**Dynactin subunit 6 (Dctn6) in Rattus norvegicus [D4ADD8]**

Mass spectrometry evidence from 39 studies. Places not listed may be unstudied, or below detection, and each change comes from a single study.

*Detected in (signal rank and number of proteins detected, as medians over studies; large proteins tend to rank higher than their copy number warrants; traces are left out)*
- spermatids; rank 1100 of 4200 (1 study)
- spermatocytes; rank 1100 of 4300 (1 study)
- testis; rank 1500 of 5600 (1 study)
- INS-1E cells; rank 2400 of 10000 (1 study)
- trigeminal ganglion; rank 1800 of 4800 (1 study)
- brain; rank 2200 of 6100 (2 studies, 2200 to 2300)
- submandibular gland; rank 2000 of 4700 (1 study)
- medial amygdala; rank 2000 of 4500 (1 study)
- cortical neurons; rank 2100 of 4700 (1 study)
- NR8383 cells; rank 2400 of 6000 (1 study)
- oligodendrocyte precursor cells; rank 1800 of 3400 (1 study)
- kidney tubules; rank 2400 of 5900 (1 study)
- cultured neuronal cells; rank 2500 of 6300 (1 study)
- hippocampus; rank 2200 of 4600 (6 studies, 2000 to 2700)
- PC12 cells; rank 2100 of 3900 (1 study)
- lung; rank 2900 of 7600 (2 studies, 2200 to 3700)
- kidney; rank 2800 of 6500 (2 studies, 2400 to 3300)
- Sertoli cells; rank 2400 of 4400 (1 study)
- thymus; rank 2200 of 3800 (1 study)
- neocortex; rank 2000 of 3300 (1 study)
- glomerulus; rank 2800 of 6200 (1 study)
- heart left ventricle; rank 2100 of 3300 (1 study)
- left atrium; rank 2800 of 5600 (1 study)
- neurointermediate lobe of pituitary; rank 3200 of 7400 (2 studies, 3100 to 3300)
- nucleus accumbens; rank 2900 of 5900 (2 studies, 2300 to 3400)
- right atrium; rank 2900 of 5700 (1 study)
- left ventricle; rank 2800 of 5400 (1 study)
- heart; rank 3100 of 5700 (2 studies, 2400 to 3700)
- medial prefrontal cortex; rank 2800 of 4500 (1 study)
- spinal cord; rank 3400 of 6700 (2 studies, 2300 to 4600)
- INS-1 cells; rank 3000 of 5000 (1 study)
- primitive heart tube; rank 3700 of 7100 (1 study)
- cardiomyocytes; rank 3100 of 4700 (2 studies, 2400 to 3800)
- right ventricle; rank 3300 of 5300 (1 study)
- heart primordium; rank 4100 of 7200 (1 study)
- frontal cortex; rank 3900 of 5800 (2 studies, 3300 to 4500)
- bone marrow mesenchymal stromal cells; rank 4700 of 7300 (1 study)

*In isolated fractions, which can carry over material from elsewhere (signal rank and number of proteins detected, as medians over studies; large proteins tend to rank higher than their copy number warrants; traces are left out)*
- INS-1E cells, cytoplasm; rank 900 of 6800 (1 study)
- INS-1E cells, nucleus; rank 2700 of 9300 (1 study)

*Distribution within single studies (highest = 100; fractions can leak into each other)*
- fractions of INS-1E cells: cytoplasm 100, whole 22, nucleus 19, membranes 6

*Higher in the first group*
- 3 days of differentiation vs undifferentiated myoblasts [membrane-enriched fraction of rat L6 myoblast cell line differentiated into myotubes]: 1.7× (n=3)
- 7-day myotubes vs undifferentiated myoblasts [membrane-enriched fraction of rat L6 myoblast cell line differentiated into myotubes]: 2.2× (n=3)

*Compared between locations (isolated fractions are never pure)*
- cytoplasm vs total lysate [Rattus norvegicus INS-1E cells]: 3.3× higher (n=3)
- membrane fraction vs total lysate [Rattus norvegicus INS-1E cells]: 4.7× lower (n=3)
- testis vs kidney [Rattus norvegicus]: 1.9× higher (n=4)